Title: Psma6, Proteasome subunit alpha type-6 in Mus musculus (entries 1 to 267 of 535)

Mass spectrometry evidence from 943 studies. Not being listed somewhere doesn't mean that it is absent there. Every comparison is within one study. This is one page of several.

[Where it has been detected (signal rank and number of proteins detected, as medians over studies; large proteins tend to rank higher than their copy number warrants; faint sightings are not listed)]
- bone marrow inflammatory monocytes	rank 86 of 6700 (1 study)
- activated CD4+ T cells	rank 110 of 4600 (2 studies, 100 to 120)
- pancreatic cancer organoids	rank 140 of 5100 (1 study)
- spinal cord macrophages	rank 240 of 8400 (1 study)
- cortical thymic epithelial cells	rank 140 of 2900 (1 study)
- cortical cultures (Mus musculus with Human alphaherpesvirus 1)	rank 180 of 4100 (1 study)
- nucleus pulposus	rank 180 of 4300 (1 study)
- Hoxb8-FL cells	rank 150 of 2600 (1 study)
- neuroblastoma tumor	rank 270 of 8200 (2 studies, 210 to 340)
- cortical neurons (Mus musculus with West Nile virus)	rank 210 of 4800 (1 study)
- bone marrow stromal cells	rank 87 of 800 (1 study)
- cortical cultures	rank 200 of 4200 (1 study)
- IMG microglial cells	rank 300 of 7700 (2 studies, 170 to 420)
- natural killer cells	rank 230 of 4600 (2 studies, 220 to 230)
- thymus	rank 300 of 7800 (3 studies, 300 to 390)
- spleen T cells	rank 200 of 3300 (1 study)
- MutuDC cells	rank 280 of 6400 (1 study)
- somites	rank 310 of 7500 (1 study)
- skin fibroblasts	rank 260 of 5400 (1 study)
- posterior presomitic mesoderm	rank 310 of 7400 (1 study)
- blood progenitor cells	rank 340 of 8300 (1 study)
- tenocytes	rank 290 of 6200 (1 study)
- sperm	rank 240 of 4200 (3 studies, 220 to 370)
- CD8+ T cells	rank 300 of 6500 (15 studies, middle half 240 to 520)
- anterior presomitic mesoderm	rank 330 of 7500 (1 study)
- B cells	rank 300 of 6000 (3 studies, 250 to 680)
- lens fiber cells	rank 180 of 2300 (1 study)
- RAW264.7 cells (Mus musculus with Streptococcus suis)	rank 200 of 2800 (1 study)
- gonadal adipose tissue	rank 310 of 6400 (1 study)
- cardiac outflow tract	rank 320 of 6200 (1 study)
- C2C12 cells	rank 320 of 6100 (2 studies, 290 to 350)
- Hoxb8 progenitor cells	rank 280 of 4800 (1 study)
- CD4+ T cells	rank 320 of 6100 (9 studies, middle half 260 to 470)
- small cell lung cancer cells	rank 320 of 5700 (1 study)
- spleen B cells	rank 320 of 5900 (2 studies, 290 to 350)
- Pfa1 cells	rank 270 of 4100 (1 study)
- cultured microglia	rank 360 of 7000 (1 study)
- NSC-34 cells	rank 340 of 6300 (1 study)
- cultured hippocampal neurons	rank 290 of 4400 (1 study)
- marginal zone B cells	rank 310 of 4900 (1 study)
- peripheral nerve	rank 240 of 2900 (1 study)
- splenic marginal zone B cells	rank 310 of 4900 (1 study)
- small intestine	rank 320 of 5200 (3 studies, 280 to 980)
- γδT17 cells	rank 350 of 6100 (1 study)
- BV-2 cells	rank 350 of 6000 (5 studies, 260 to 630)
- large intestine	rank 390 of 7300 (1 study)
- head	rank 340 of 5800 (1 study)
- peritoneal macrophages	rank 380 of 6800 (1 study)
- alveolar macrophages	rank 290 of 4000 (1 study)
- activated T cells	rank 220 of 2300 (1 study)
- lineage-negative bone marrow cells	rank 290 of 4000 (1 study)
- pancreatic beta cells	rank 240 of 2700 (2 studies, 110 to 370)
- cerebral microvessels	rank 220 of 2300 (1 study)
- C2C12 myoblasts	rank 190 of 1700 (1 study)
- preCFU-E bone marrow progenitors	rank 310 of 4400 (1 study)
- activated B cells	rank 410 of 7800 (2 studies, 240 to 590)
- splenic red pulp macrophages	rank 380 of 6400 (1 study)
- neural retina	rank 370 of 6200 (2 studies, 320 to 420)
- MEF cells	rank 340 of 5100 (1 study)
- hippocampal neurons	rank 410 of 7300 (2 studies, 400 to 410)
- microglia	rank 360 of 5600 (10 studies, middle half 310 to 430)
- round spermatids	rank 370 of 6100 (2 studies, 290 to 460)
- tail tendon	rank 230 of 2300 (1 study)
- cancer-associated fibroblasts	rank 360 of 5500 (1 study)
- N9 microglia	rank 390 of 6300 (1 study)
- visceral adipose tissue	rank 390 of 6300 (2 studies, 350 to 430)
- spermatogonia	rank 380 of 5900 (2 studies, 300 to 460)
- spleen	rank 380 of 6100 (13 studies, middle half 320 to 520)
- GT1-7 cells	rank 300 of 3700 (1 study)
- gastruloids	rank 350 of 5000 (1 study)
- bEnd.3 cells	rank 360 of 5300 (2 studies, 360 to 370)
- germinal vesicle oocytes	rank 310 of 3800 (2 studies, 280 to 330)
- preMegE bone marrow progenitors	rank 320 of 4200 (1 study)
- naive CD4+ T cells	rank 300 of 3500 (4 studies, 220 to 380)
- subcutaneous adipose tissue	rank 400 of 6200 (2 studies, 350 to 450)
- pluripotent stem cells	rank 430 of 7000 (1 study)
- blood myeloid cells	rank 400 of 6000 (1 study)
- retinal progenitor cells	rank 350 of 4700 (1 study)
- lung adenocarcinoma cells	rank 380 of 5500 (1 study)
- preosteoclasts	rank 380 of 5600 (1 study)
- peritoneal mast cells	rank 360 of 4700 (1 study)
- T cells	rank 370 of 5100 (4 studies, 290 to 470)
- blastocyst	rank 340 of 4200 (5 studies, 240 to 490)
- pancreatic cancer cells	rank 440 of 7100 (1 study)
- testis	rank 360 of 4800 (10 studies, middle half 280 to 500)
- lung neutrophils	rank 330 of 4000 (2 studies, 320 to 350)
- cytotoxic T cells	rank 430 of 6600 (5 studies, 350 to 470)
- paw skin	rank 440 of 6900 (2 studies, 400 to 480)
- peritoneal exudate cells	rank 360 of 4700 (1 study)
- T-cell blasts	rank 340 of 4100 (1 study)
- epididymal white adipose tissue	rank 370 of 4800 (5 studies, 190 to 630)
- neocortex	rank 390 of 5100 (1 study)
- immortalized macrophages	rank 320 of 3400 (2 studies, 160 to 470)
- activated splenocytes	rank 390 of 5000 (1 study)
- bone marrow	rank 280 of 2600 (5 studies, 200 to 1000)
- bone marrow monocytes	rank 350 of 4100 (1 study)
- Hepa 1-6 cells	rank 430 of 6100 (2 studies, 400 to 460)
- glomeruli	rank 540 of 9700 (1 study)
- iKras PDAC cells	rank 400 of 5100 (1 study)
- cecal submucosal edema	rank 250 of 2100 (1 study)
- AML cells	rank 410 of 5600 (1 study)
- inhibitory forebrain neurons	rank 340 of 3800 (1 study)
- bone marrow-derived macrophages (Mus musculus with Mycobacterium avium)	rank 260 of 2100 (1 study)
- ear dermis	rank 250 of 2000 (1 study)
- NCU10K cells	rank 340 of 3600 (1 study)
- induced regulatory T cells	rank 350 of 3800 (1 study)
- lymph node T cells	rank 480 of 7000 (1 study)
- spermatocytes	rank 480 of 7000 (1 study)
- bone marrow pro/pre-B cells	rank 370 of 4200 (1 study)
- immortalized bone marrow-derived macrophages	rank 380 of 4400 (5 studies, 280 to 400)
- midbrain	rank 410 of 5100 (1 study)
- lens	rank 320 of 3100 (2 studies, 240 to 400)
- Hoxb8-derived macrophages	rank 410 of 5100 (2 studies, 360 to 470)
- RAW264.7 cells	rank 400 of 4900 (5 studies, 250 to 440)
- back skin dermis	rank 250 of 1900 (1 study)
- jejunum	rank 390 of 4500 (4 studies, 190 to 480)
- astrocytes	rank 480 of 6800 (2 studies, 340 to 620)
- mIMCD-3 cells	rank 420 of 5100 (2 studies, 360 to 480)
- J774A.1 cells	rank 460 of 5900 (1 study)
- LM3 cells	rank 450 of 5800 (1 study)
- forebrain excitatory neurons	rank 410 of 4700 (1 study)
- thoracic aorta	rank 530 of 7900 (1 study)
- NIH-3T3 cells	rank 390 of 4100 (10 studies, middle half 250 to 510)
- late 2-cell embryo	rank 440 of 5200 (2 studies, 410 to 470)
- dentate gyrus granule cell layer	rank 370 of 3700 (1 study)
- splenic CD4+ T cells	rank 250 of 1700 (1 study)
- subcutaneous white adipose tissue	rank 480 of 6100 (3 studies, 330 to 730)
- AML12 cells	rank 390 of 4100 (3 studies, 320 to 470)
- leukemia stem cells	rank 480 of 6100 (2 studies, 400 to 560)
- cortico-hippocampal neurons	rank 380 of 3800 (1 study)
- MII oocytes	rank 450 of 5200 (3 studies, 420 to 540)
- brain interstitial fluid	rank 140 of 510 (1 study)
- neural stem cells	rank 370 of 3600 (4 studies, 230 to 440)
- embryonic fibroblasts	rank 430 of 4800 (26 studies, middle half 380 to 630)
- macrophages	rank 460 of 5500 (2 studies, 230 to 690)
- naive CD8+ T cells	rank 430 of 4700 (2 studies, 320 to 540)
- stomach	rank 550 of 7700 (3 studies, 440 to 710)
- embryonic stem cells	rank 440 of 4900 (26 studies, middle half 300 to 490)
- reticulocytes	rank 280 of 2000 (1 study)
- E0771 cells	rank 480 of 6000 (1 study)
- primary neurons	rank 440 of 5000 (2 studies, 360 to 540)
- late 1-cell embryo	rank 450 of 5200 (2 studies, 420 to 490)
- Hoxb8-derived neutrophils	rank 390 of 3900 (1 study)
- pericytes	rank 440 of 5000 (1 study)
- Th2 cells	rank 530 of 7200 (2 studies, 420 to 650)
- BMA3.1A7 cells	rank 470 of 5500 (1 study)
- ovary	rank 530 of 6900 (2 studies, 450 to 600)
- embryonic cerebral cortex	rank 500 of 6200 (2 studies, 380 to 620)
- oocytes and preimplantation embryos	rank 330 of 2600 (1 study)
- muscle stem cells	rank 500 of 5900 (2 studies, 430 to 560)
- B16 cells	rank 490 of 5600 (1 study)
- primary myoblasts	rank 470 of 5000 (2 studies, 460 to 480)
- pre-B cells	rank 370 of 3000 (2 studies, 280 to 460)
- blood basophils	rank 410 of 3700 (1 study)
- C2C12 myotubes	rank 410 of 3700 (4 studies, 240 to 1200)
- embryo	rank 490 of 5400 (2 studies, 310 to 680)
- pancreatic epithelial cells	rank 500 of 5400 (1 study)
- skeletal muscle endothelial cells	rank 200 of 810 (1 study)
- hematopoietic progenitor cells	rank 560 of 6600 (1 study)
- LSK hematopoietic stem and progenitor cells	rank 270 of 1500 (1 study)
- colon (Mus musculus with Citrobacter rodentium)	rank 480 of 4700 (1 study)
- feces (microbial community with Mus musculus)	rank 190 of 750 (1 study)
- Ba/F3 cells	rank 490 of 4900 (3 studies, 380 to 680)
- sublingual gland	rank 430 of 3900 (1 study)
- LLC cells	rank 520 of 5500 (1 study)
- lung tumor	rank 500 of 5000 (2 studies, 460 to 550)
- pancreatic islets	rank 540 of 5700 (6 studies, 170 to 910)
- MPC3 cells	rank 360 of 2500 (1 study)
- spinal cord neural stem cells	rank 520 of 5400 (1 study)
- hippocampal CA pyramidal cell layer	rank 440 of 3800 (1 study)
- dorsal root ganglion	rank 640 of 7900 (3 studies, 410 to 680)
- bone marrow neutrophils	rank 440 of 3700 (4 studies, 290 to 490)
- Neuro-2a cells	rank 520 of 5200 (4 studies, 260 to 710)
- diaphragm	rank 560 of 6100 (1 study)
- rectus femoris muscle	rank 380 of 2700 (1 study)
- CT26 cells	rank 330 of 2100 (1 study)
- brainstem	rank 510 of 5000 (2 studies, 420 to 600)
- kidney medullary cells	rank 480 of 4200 (1 study)
- colon	rank 420 of 3300 (12 studies, middle half 370 to 490)
- podocytes	rank 550 of 5500 (2 studies, 480 to 610)
- lung fibroblasts	rank 620 of 7100 (1 study)
- olfactory bulb	rank 450 of 3600 (3 studies, 360 to 1100)
- morula	rank 370 of 2400 (4 studies, 250 to 560)
- bone marrow-derived macrophages	rank 450 of 3600 (13 studies, middle half 320 to 560)
- 3T3-L1 adipocytes	rank 410 of 3000 (1 study)
- osteoclasts	rank 440 of 3400 (1 study)
- fetal liver HSPCs	rank 470 of 3800 (1 study)
- left atrium	rank 550 of 5300 (2 studies, 430 to 680)
- saliva	rank 400 of 2700 (1 study)
- spinal cord stem cell cultures	rank 540 of 4900 (1 study)
- fibroblasts	rank 610 of 6400 (2 studies, 550 to 680)
- monocytic MDSCs	rank 330 of 1900 (1 study)
- cortical neurons	rank 550 of 4900 (9 studies, middle half 300 to 700)
- calvarial osteoblasts	rank 550 of 4800 (1 study)
- 8-cell embryo	rank 350 of 1900 (4 studies, 240 to 370)
- mammary tumor cells	rank 420 of 2800 (2 studies, 290 to 540)
- prefrontal cortex	rank 600 of 5600 (4 studies, 410 to 730)
- back skin	rank 480 of 3600 (1 study)
- kidney glomerulus	rank 750 of 8800 (1 study)
- CLU177 cells	rank 520 of 4100 (1 study)
- colonic mucus	rank 310 of 1500 (1 study)
- prostate	rank 450 of 3100 (2 studies, 410 to 480)
- 4-cell embryo	rank 330 of 1700 (4 studies, 260 to 500)
- hepatoma cells	rank 750 of 8600 (1 study)
- muscle	rank 480 of 3500 (2 studies, 390 to 570)
- lung endothelial cells	rank 240 of 900 (1 study)
- liver sinusoidal endothelial cells	rank 660 of 6500 (1 study)
- lung	rank 580 of 5000 (21 studies, middle half 470 to 770)
- reprogrammed hepatocytes	rank 500 of 3800 (1 study)
- adipose tissue	rank 660 of 6500 (1 study)
- bone marrow-derived dendritic cells	rank 440 of 2900 (2 studies, 360 to 520)
- bone marrow-derived dendritic cells (Mus musculus with Murine coronavirus)	rank 420 of 2600 (1 study)
- embryo head	rank 710 of 7400 (1 study)
- right atrium	rank 610 of 5500 (2 studies, 510 to 710)
- metaphase II oocytes	rank 340 of 1600 (1 study)
- synovial fluid	rank 370 of 2000 (1 study)
- spinal cord	rank 480 of 3300 (6 studies, 250 to 1200)
- cortical astrocytes	rank 530 of 3900 (2 studies, 520 to 540)
- 2-cell embryo	rank 370 of 1800 (2 studies, 290 to 450)
- ascites	rank 330 of 1500 (2 studies, 300 to 370)
- cerebral cortex	rank 580 of 4400 (16 studies, middle half 480 to 670)
- liver	rank 590 of 4500 (96 studies, middle half 460 to 730)
- rod photoreceptors	rank 290 of 1100 (1 study)
- seminal vesicle	rank 210 of 560 (1 study)
- proximal colon	rank 690 of 5900 (1 study)
- skin	rank 460 of 2600 (4 studies, 350 to 620)
- colon crypt stem cells	rank 360 of 1600 (1 study)
- intestinal epithelial cells	rank 770 of 7300 (1 study)
- frontal cortex	rank 590 of 4200 (3 studies, 560 to 680)
- Y1 cells	rank 530 of 3400 (1 study)
- lung tumor-derived cells	rank 390 of 1800 (1 study)
- submandibular gland	rank 570 of 3900 (1 study)
- intestine	rank 710 of 6000 (4 studies, 180 to 1100)
- hippocampus	rank 580 of 4100 (47 studies, middle half 520 to 680)
- suprachiasmatic nucleus	rank 360 of 1500 (1 study)
- Pfa1 embryonic fibroblasts	rank 410 of 1900 (1 study)
- distal colon	rank 720 of 6000 (1 study)
- bronchoalveolar lavage fluid	rank 310 of 1100 (3 studies, 220 to 510)
- sciatic nerve	rank 700 of 5500 (6 studies, 190 to 770)
- Th17 cells	rank 640 of 4600 (2 studies, 300 to 980)
- cochlea	rank 350 of 1300 (1 study)
- extensor digitorum longus muscle	rank 570 of 3400 (2 studies, 460 to 680)
- MH22a cells	rank 780 of 6300 (1 study)
- heart endothelial cells	rank 280 of 820 (1 study)
- colon secretory progenitor cells	rank 330 of 1100 (1 study)
- forepaw	rank 580 of 3500 (1 study)
- colon absorptive progenitor cells	rank 400 of 1600 (1 study)
- CGR8 cells	rank 770 of 6000 (1 study)
- colon tuft cells	rank 290 of 830 (1 study)
- 1-cell embryo	rank 450 of 2000 (2 studies, 320 to 580)
- retina	rank 560 of 3100 (15 studies, middle half 480 to 650)
- tear fluid	rank 370 of 1300 (2 studies, 360 to 370)
- brain	rank 700 of 4700 (44 studies, middle half 520 to 870)
- ventral tegmental area	rank 580 of 3200 (1 study)
- orthotopic ovarian tumor	rank 310 of 930 (1 study)
- cone photoreceptors	rank 340 of 1100 (1 study)
- intestinal organoids	rank 700 of 4600 (3 studies, 680 to 850)
- circle of Willis	rank 650 of 4000 (1 study)
- soleus muscle	rank 610 of 3500 (8 studies, middle half 480 to 880)
- hippocampal slice culture	rank 440 of 1800 (1 study)
- ileum	rank 630 of 3600 (2 studies)
- striatum	rank 740 of 4900 (10 studies, middle half 580 to 860)
- aorta	rank 550 of 2800 (6 studies, 370 to 870)
- small intestine epithelium	rank 690 of 4200 (2 studies, 670 to 700)
- cortex	rank 530 of 2500 (5 studies, 490 to 660)
- left ventricle	rank 740 of 4700 (6 studies, 510 to 1300)
- skeletal muscle	rank 620 of 3200 (17 studies, middle half 520 to 740)